**Chaetomium thermophilum CTHT_0012300 LYR family protein [G0S145]**

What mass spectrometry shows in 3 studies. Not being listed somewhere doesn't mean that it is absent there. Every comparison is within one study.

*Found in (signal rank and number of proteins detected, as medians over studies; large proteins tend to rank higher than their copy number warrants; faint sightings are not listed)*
• cultured cells	no. 780 of 5000 (1 study)
• mycelium	no. 2300 of 3700 (1 study)

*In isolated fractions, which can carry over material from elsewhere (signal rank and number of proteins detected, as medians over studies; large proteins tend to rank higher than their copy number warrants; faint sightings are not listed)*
• cultured cells, high-molecular-weight SEC fractions	no. 550 of 3000 (1 study)